Title: H1-0, Histone H1.0, Equus caballus

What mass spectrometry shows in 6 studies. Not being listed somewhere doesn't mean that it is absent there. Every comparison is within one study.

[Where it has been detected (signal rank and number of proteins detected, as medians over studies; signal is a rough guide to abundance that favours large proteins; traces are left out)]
* endometrium — #20 of 2000 (1 study)
* articular cartilage — #110 of 3000 (1 study)
* dental pulp — #200 of 880 (1 study)
* superficial digital flexor tendon — #570 of 4600 (1 study)
* common digital extensor tendon — #660 of 3800 (1 study)
* deep digital flexor tendon — #830 of 3900 (1 study)
* myofibroblasts — #1900 of 3200 (1 study)

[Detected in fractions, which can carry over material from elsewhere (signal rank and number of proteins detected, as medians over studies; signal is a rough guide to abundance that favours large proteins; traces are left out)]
* superficial digital flexor tendon, interfascicular matrix — #88 of 370 (1 study)